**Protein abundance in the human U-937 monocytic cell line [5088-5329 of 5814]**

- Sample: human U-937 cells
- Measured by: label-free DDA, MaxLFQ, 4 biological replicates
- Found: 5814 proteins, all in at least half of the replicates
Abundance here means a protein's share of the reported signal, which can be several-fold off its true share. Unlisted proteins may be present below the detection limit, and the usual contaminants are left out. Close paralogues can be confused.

PDSS2 (All trans-polyprenyl-diphosphate synthase PDSS2): 6.1 ppm; ARHGAP19 (Rho GTPase-activating protein 19): 6.1 ppm; DAB2 (Disabled homolog 2): 6.1 ppm, seen in 3 of 4; ODR4 (Protein odr-4 homolog): 6.1 ppm; TAOK1 (Serine/threonine-protein kinase TAO1): 6.1 ppm, seen in 3 of 4; USP32 (Ubiquitin carboxyl-terminal hydrolase 32): 6.1 ppm, seen in 3 of 4; CHST14 (Carbohydrate sulfotransferase 14): 6.1 ppm; ATG4B (Cysteine protease ATG4B): 6.1 ppm, seen in 3 of 4; AKT1S1 (Proline-rich AKT1 substrate 1): 6.1 ppm; COX8A (Cytochrome c oxidase subunit 8A, mitochondrial): 6.1 ppm; TREX1 (Three-prime repair exonuclease 1): 6.1 ppm; IFIH1 (Interferon-induced helicase C domain-containing protein 1): 6 ppm; FOSL2 (Fos-related antigen 2): 6 ppm; TAF12 (Transcription initiation factor TFIID subunit 12): 6 ppm; ICMT (Protein-S-isoprenylcysteine O-methyltransferase): 6 ppm; PUS7L (Pseudouridylate synthase PUS7L): 6 ppm; NFKB2 (Nuclear factor NF-kappa-B p100 subunit): 6 ppm; DHRS1 (Dehydrogenase/reductase SDR family member 1): 6 ppm; DDX59 (Probable ATP-dependent RNA helicase DDX59): 6 ppm, seen in 2 of 4; ETS1 (Protein C-ets-1): 6 ppm, seen in 3 of 4; GALNT3 (Polypeptide N-acetylgalactosaminyltransferase 3): 6 ppm, seen in 3 of 4; TBP/TBPL2 (TATA-box-binding protein): 6 ppm; NADSYN1 (Glutamine-dependent NAD(+) synthetase): 5.9 ppm.
TMEM259 (Membralin): 5.9 ppm; VMA12 (Vacuolar ATPase assembly protein VMA12): 5.9 ppm; SYNJ2 (Synaptojanin-2): 5.9 ppm, seen in 3 of 4; CHST13 (Carbohydrate sulfotransferase 13): 5.9 ppm; NF2 (Merlin): 5.9 ppm; GDAP2 (Ganglioside-induced differentiation-associated protein 2): 5.9 ppm; WDR41 (WD repeat-containing protein 41): 5.9 ppm; NAT1 (Arylamine N-acetyltransferase 1): 5.9 ppm; SIPA1L1 (Signal-induced proliferation-associated 1-like protein 1): 5.9 ppm; DOCK5 (Dedicator of cytokinesis protein 5): 5.8 ppm; SCRN2 (Secernin-2): 5.8 ppm; BARD1 (BRCA1-associated RING domain protein 1): 5.8 ppm; NAA30 (N-alpha-acetyltransferase 30): 5.8 ppm, seen in 3 of 4; PDE4DIP (Myomegalin): 5.8 ppm; PDZD8 (PDZ domain-containing protein 8): 5.8 ppm; TRAPPC1 (Trafficking protein particle complex subunit 1): 5.8 ppm; CCND3 (G1/S-specific cyclin-D3): 5.8 ppm; NSMCE4A (Non-structural maintenance of chromosomes element 4 homolog A): 5.8 ppm; PANK2 (Pantothenate kinase 2, mitochondrial): 5.8 ppm; TRAPPC10 (Trafficking protein particle complex subunit 10): 5.8 ppm; SLC25A46 (Mitochondrial outer membrane protein SLC25A46): 5.7 ppm, seen in 3 of 4; MTFR1L (Mitochondrial fission regulator 1-like): 5.7 ppm; DHX34 (Probable ATP-dependent RNA helicase DHX34): 5.7 ppm, seen in 3 of 4.
TUBGCP6 (Gamma-tubulin complex component 6): 5.7 ppm; GTSE1 (G2 and S phase-expressed protein 1): 5.7 ppm; GLT8D1 (Glycosyltransferase 8 domain-containing protein 1): 5.7 ppm; PHF23 (PHD finger protein 23): 5.7 ppm; FBXL18 (F-box/LRR-repeat protein 18): 5.7 ppm; WRAP53 (Telomerase Cajal body protein 1): 5.7 ppm; COPRS (Coordinator of PRMT5 and differentiation stimulator): 5.7 ppm; SLC17A5 (Sialin): 5.7 ppm; DENND1A (DENN domain-containing protein 1A): 5.7 ppm; VLDLR (Very low-density lipoprotein receptor): 5.7 ppm, seen in 3 of 4; TRPV2 (Transient receptor potential cation channel subfamily V member 2): 5.7 ppm; EPG5 (Ectopic P granules protein 5 homolog): 5.7 ppm, seen in 3 of 4; SURF2 (Surfeit locus protein 2): 5.7 ppm; SIRT1 (NAD-dependent protein deacetylase sirtuin-1): 5.7 ppm, seen in 3 of 4; IRF2BPL (Probable E3 ubiquitin-protein ligase IRF2BPL): 5.7 ppm, seen in 3 of 4; ZBTB8OS (Protein archease): 5.7 ppm, seen in 3 of 4; UBN1 (Ubinuclein-1): 5.6 ppm, seen in 3 of 4; TANK (TRAF family member-associated NF-kappa-B activator): 5.6 ppm; ZNF185 (Zinc finger protein 185): 5.6 ppm; WASHC3 (WASH complex subunit 3): 5.6 ppm; ANO6 (Anoctamin-6): 5.6 ppm; CYRIA (CYFIP-related Rac1 interactor A): 5.6 ppm; NADK (NAD kinase): 5.6 ppm.
ATP11B (Phospholipid-transporting ATPase IF): 5.6 ppm; DAPK3 (Death-associated protein kinase 3): 5.6 ppm, seen in 3 of 4; ZFX/ZFY (Zinc finger X-chromosomal protein): 5.6 ppm; RBFOX2/RBFOX1 (RNA binding protein fox-1 homolog 2): 5.6 ppm; ATAD5 (ATPase family AAA domain-containing protein 5): 5.6 ppm, seen in 3 of 4; DCAF11 (DDB1- and CUL4-associated factor 11): 5.6 ppm, seen in 3 of 4; CD276 (CD276 antigen): 5.6 ppm, seen in 3 of 4; MAP4K2 (Mitogen-activated protein kinase kinase kinase kinase 2): 5.6 ppm; PCGF6 (Polycomb group RING finger protein 6): 5.6 ppm, seen in 2 of 4; GCSH (Glycine cleavage system H protein, mitochondrial): 5.6 ppm, seen in 3 of 4; TMEM128 (Transmembrane protein 128): 5.5 ppm, seen in 3 of 4; DTNBP1 (Dysbindin): 5.5 ppm; RPS6KB2 (Ribosomal protein S6 kinase beta-2): 5.5 ppm; SIRPB1 (Signal-regulatory protein beta-1): 5.5 ppm, seen in 3 of 4; VPS37B (Vacuolar protein sorting-associated protein 37B): 5.5 ppm; GPR108 (Protein GPR108): 5.5 ppm; TRAF6 (TNF receptor-associated factor 6): 5.5 ppm; ZBTB33 (Transcriptional regulator Kaiso): 5.5 ppm; BBX (HMG box transcription factor BBX): 5.5 ppm; WBP4 (WW domain-binding protein 4): 5.5 ppm, seen in 3 of 4; CENPM (Centromere protein M): 5.5 ppm; RPS19BP1 (Active regulator of SIRT1): 5.4 ppm; PRKRIP1 (PRKR-interacting protein 1): 5.4 ppm.
NEMP1 (Nuclear envelope integral membrane protein 1): 5.4 ppm; MRPL35 (Large ribosomal subunit protein bL35m): 5.4 ppm; SUV39H1 (Histone-lysine N-methyltransferase SUV39H1): 5.4 ppm; COG1 (Conserved oligomeric Golgi complex subunit 1): 5.4 ppm, seen in 2 of 4; ING5 (Inhibitor of growth protein 5): 5.4 ppm; IQSEC1 (IQ motif and SEC7 domain-containing protein 1): 5.4 ppm; ATF7 (Cyclic AMP-dependent transcription factor ATF-7): 5.4 ppm, seen in 3 of 4; GTF2H3 (General transcription factor IIH subunit 3): 5.4 ppm; TIMM10B (Mitochondrial import inner membrane translocase subunit Tim10 B): 5.4 ppm; ESPL1 (Separin): 5.4 ppm; VRK2 (Serine/threonine-protein kinase VRK2): 5.4 ppm; THAP11 (THAP domain-containing protein 11): 5.4 ppm; ULK3 (Serine/threonine-protein kinase ULK3): 5.4 ppm, seen in 3 of 4; KCTD15 (BTB/POZ domain-containing protein KCTD15): 5.4 ppm, seen in 3 of 4; FAM193A (Protein FAM193A): 5.4 ppm; PFKFB3 (6-phosphofructo-2-kinase/fructose-2,6-bisphosphatase 3): 5.4 ppm; NEK3 (Serine/threonine-protein kinase Nek3): 5.4 ppm, seen in 3 of 4; ZBTB7B (Zinc finger and BTB domain-containing protein 7B): 5.4 ppm; DESI2 (Deubiquitinase DESI2): 5.4 ppm; MED9 (Mediator of RNA polymerase II transcription subunit 9): 5.3 ppm; TMEM106B (Transmembrane protein 106B): 5.3 ppm; CDC7 (Cell division cycle 7-related protein kinase): 5.3 ppm, seen in 3 of 4; STX16 (Syntaxin-16): 5.3 ppm.
ZNF503 (Zinc finger protein 503): 5.3 ppm; PRR11 (Proline-rich protein 11): 5.3 ppm; GPR107 (Protein GPR107): 5.3 ppm; XAGE1A (X antigen family member 1): 5.3 ppm, seen in 3 of 4; PEX6 (Peroxisomal ATPase PEX6): 5.3 ppm; DIP2B (Disco-interacting protein 2 homolog B): 5.3 ppm; ADAM9 (Disintegrin and metalloproteinase domain-containing protein 9): 5.3 ppm; NFXL1 (NF-X1-type zinc finger protein NFXL1): 5.3 ppm; CPTP (Ceramide-1-phosphate transfer protein): 5.3 ppm; MCEE (Methylmalonyl-CoA epimerase, mitochondrial): 5.3 ppm; COQ3 (Ubiquinone biosynthesis O-methyltransferase, mitochondrial): 5.3 ppm; SLC25A30 (Kidney mitochondrial carrier protein 1): 5.3 ppm; GALNT6 (Polypeptide N-acetylgalactosaminyltransferase 6): 5.3 ppm, seen in 3 of 4; VWA5A (von Willebrand factor A domain-containing protein 5A): 5.2 ppm; FBXO3 (F-box only protein 3): 5.2 ppm, seen in 3 of 4; FES (Tyrosine-protein kinase Fes/Fps): 5.2 ppm; CENPS (Centromere protein S): 5.2 ppm; SIAE (Sialate O-acetylesterase): 5.2 ppm; CAAP1 (Caspase activity and apoptosis inhibitor 1): 5.2 ppm; AGPAT2 (1-acyl-sn-glycerol-3-phosphate acyltransferase beta): 5.2 ppm, seen in 3 of 4; ZFPL1 (Zinc finger protein-like 1): 5.2 ppm; KIF18B (Kinesin-like protein KIF18B): 5.2 ppm; C15orf40 (UPF0235 protein C15orf40): 5.2 ppm.
SNRNP27 (U4/U6.U5 small nuclear ribonucleoprotein 27 kDa protein): 5.2 ppm; NFYB (Nuclear transcription factor Y subunit beta): 5.2 ppm; ORAI1 (Calcium release-activated calcium channel protein 1): 5.2 ppm, seen in 3 of 4; ZBTB9 (Zinc finger and BTB domain-containing protein 9): 5.2 ppm, seen in 3 of 4; INPP4A (Inositol polyphosphate-4-phosphatase type I A): 5.2 ppm; ORMDL2 (ORM1-like protein 2): 5.2 ppm; RIOK3 (Serine/threonine-protein kinase RIO3): 5.2 ppm; HSCB (Iron-sulfur cluster co-chaperone protein HscB): 5.1 ppm; CRBN (Protein cereblon): 5.1 ppm; PHACTR2 (Phosphatase and actin regulator 2): 5.1 ppm; MACO1 (Macoilin): 5.1 ppm; SNX9 (Sorting nexin-9): 5.1 ppm; PACC1 (Proton-activated chloride channel): 5.1 ppm; PKNOX1 (Homeobox protein PKNOX1): 5.1 ppm; BAIAP2 (BAR/IMD domain-containing adapter protein 2): 5.1 ppm, seen in 3 of 4; COG8 (Conserved oligomeric Golgi complex subunit 8): 5.1 ppm, seen in 3 of 4; EPM2AIP1 (EPM2A-interacting protein 1): 5.1 ppm; AMDHD2 (N-acetylglucosamine-6-phosphate deacetylase): 5.1 ppm; POP4 (Ribonuclease P protein subunit p29): 5.1 ppm, seen in 3 of 4; RELCH (RAB11-binding protein RELCH): 5.1 ppm; MT-ND1 (NADH-ubiquinone oxidoreductase chain 1): 5.1 ppm; OPTN (Optineurin): 5.1 ppm; GXYLT1 (Glucoside xylosyltransferase 1): 5.1 ppm, seen in 2 of 4.
HAUS3 (HAUS augmin-like complex subunit 3): 5.1 ppm; YIPF6 (Protein YIPF6): 5 ppm; CNOT6L (CCR4-NOT transcription complex subunit 6-like): 5 ppm; REEP6 (Receptor expression-enhancing protein 6): 5 ppm, seen in 2 of 4; KRTCAP2 (Dolichyl-diphosphooligosaccharide--protein glycosyltransferase subunit KCP2): 5 ppm, seen in 3 of 4; PIAS4 (E3 SUMO-protein ligase PIAS4): 5 ppm; EHD2 (EH domain-containing protein 2): 5 ppm; MED11 (Mediator of RNA polymerase II transcription subunit 11): 5 ppm; B4GALT1 (Beta-1,4-galactosyltransferase 1): 5 ppm; TARS3 (Threonine--tRNA ligase 2, cytoplasmic): 5 ppm; CCDC117 (Coiled-coil domain-containing protein 117): 5 ppm; OTULINL (Inactive ubiquitin thioesterase OTULINL): 5 ppm, seen in 3 of 4; CHD7 (Chromodomain-helicase-DNA-binding protein 7): 5 ppm; SMDT1 (Essential MCU regulator, mitochondrial): 5 ppm; GAN (Gigaxonin): 4.9 ppm; BRAF (Serine/threonine-protein kinase B-raf): 4.9 ppm; ZFC3H1 (Zinc finger C3H1 domain-containing protein): 4.9 ppm; SLC25A15 (Mitochondrial ornithine transporter 1): 4.9 ppm; CLK1 (Dual specificity protein kinase CLK1): 4.9 ppm, seen in 2 of 4; FKBP7 (Peptidyl-prolyl cis-trans isomerase FKBP7): 4.9 ppm; NABP2 (SOSS complex subunit B1): 4.9 ppm; HAUS2 (HAUS augmin-like complex subunit 2): 4.9 ppm; TUT1 (Speckle targeted PIP5K1A-regulated poly(A) polymerase): 4.9 ppm, seen in 3 of 4.
LRRC20 (Leucine-rich repeat-containing protein 20): 4.9 ppm, seen in 3 of 4; INPP5K (Inositol polyphosphate 5-phosphatase K): 4.9 ppm; HABP2 (Factor VII-activating protease): 4.9 ppm, seen in 3 of 4; FBXL6 (F-box/LRR-repeat protein 6): 4.9 ppm; CENPQ (Centromere protein Q): 4.9 ppm; RTN4R (Reticulon-4 receptor): 4.9 ppm, seen in 3 of 4; SHTN1 (Shootin-1): 4.9 ppm; COQ8B (Atypical kinase COQ8B, mitochondrial): 4.9 ppm, seen in 3 of 4; PRR12 (Proline-rich protein 12): 4.8 ppm; BRCA1 (Breast cancer type 1 susceptibility protein): 4.8 ppm, seen in 3 of 4; KRIT1 (Krev interaction trapped protein 1): 4.8 ppm; AP1S2 (AP-1 complex subunit sigma-2): 4.8 ppm, seen in 2 of 4; NR2C2 (Nuclear receptor subfamily 2 group C member 2): 4.8 ppm, seen in 3 of 4; EDEM1 (ER degradation-enhancing alpha-mannosidase-like protein 1): 4.8 ppm, seen in 3 of 4; PALM (Paralemmin-1): 4.8 ppm, seen in 3 of 4; ABHD6 (Monoacylglycerol lipase ABHD6): 4.8 ppm; DNAJA4 (DnaJ homolog subfamily A member 4): 4.8 ppm, seen in 2 of 4; TYK2 (Non-receptor tyrosine-protein kinase TYK2): 4.7 ppm; RPP14 (Ribonuclease P protein subunit p14): 4.7 ppm, seen in 3 of 4; PHF2 (Lysine-specific demethylase PHF2): 4.7 ppm, seen in 2 of 4; BORCS5 (BLOC-1-related complex subunit 5): 4.7 ppm; TASOR2 (Protein TASOR 2): 4.7 ppm; CLCN3 (H(+)/Cl(-) exchange transporter 3): 4.7 ppm, seen in 3 of 4.
SLC30A6 (Zinc transporter 6): 4.7 ppm; ERICH1 (Glutamate-rich protein 1): 4.7 ppm; PNPLA6 (Patatin-like phospholipase domain-containing protein 6): 4.7 ppm; RBL1 (Retinoblastoma-like protein 1): 4.7 ppm; SEPTIN10 (Septin-10): 4.7 ppm, seen in 3 of 4; PCBP3 (Poly(rC)-binding protein 3): 4.7 ppm; USF2 (Upstream stimulatory factor 2): 4.7 ppm, seen in 3 of 4; BMP2K (BMP-2-inducible protein kinase): 4.7 ppm; MRTFA (Myocardin-related transcription factor A): 4.7 ppm, seen in 3 of 4; PYROXD1 (Pyridine nucleotide-disulfide oxidoreductase domain-containing protein 1): 4.7 ppm, seen in 3 of 4; PARP14 (Protein mono-ADP-ribosyltransferase PARP14): 4.7 ppm; SLC20A2 (Sodium-dependent phosphate transporter 2): 4.7 ppm, seen in 3 of 4; CRAT (Carnitine O-acetyltransferase): 4.7 ppm, seen in 3 of 4; INO80C (INO80 complex subunit C): 4.6 ppm; MSL1 (Male-specific lethal 1 homolog): 4.6 ppm; SLC30A7 (Zinc transporter 7): 4.6 ppm; SH3BP5L (SH3 domain-binding protein 5-like): 4.6 ppm, seen in 2 of 4; NOL4L (Nucleolar protein 4-like): 4.6 ppm; PARP10 (Protein mono-ADP-ribosyltransferase PARP10): 4.6 ppm, seen in 3 of 4; CCDC90B (Coiled-coil domain-containing protein 90B, mitochondrial): 4.6 ppm; DENND4B (DENN domain-containing protein 4B): 4.6 ppm; RPS6KA5 (Ribosomal protein S6 kinase alpha-5): 4.6 ppm, seen in 3 of 4; MPDU1 (Mannose-P-dolichol utilization defect 1 protein): 4.6 ppm, seen in 3 of 4.
ARHGAP26 (Rho GTPase-activating protein 26): 4.6 ppm; SPATS2 (Spermatogenesis-associated serine-rich protein 2): 4.6 ppm; RGS14 (Regulator of G-protein signaling 14): 4.6 ppm; NKAPD1 (Uncharacterized protein NKAPD1): 4.6 ppm; ARID4A (AT-rich interactive domain-containing protein 4A): 4.5 ppm, seen in 2 of 4; SLC12A9 (Solute carrier family 12 member 9): 4.5 ppm; CASP7 (Caspase-7): 4.5 ppm, seen in 3 of 4; TM2D3 (TM2 domain-containing protein 3): 4.5 ppm; CHSY1 (Chondroitin sulfate synthase 1): 4.5 ppm; PGPEP1 (Pyroglutamyl-peptidase 1): 4.5 ppm, seen in 3 of 4; LPIN1 (Phosphatidate phosphatase LPIN1): 4.5 ppm, seen in 3 of 4; NFYA (Nuclear transcription factor Y subunit alpha): 4.5 ppm, seen in 3 of 4.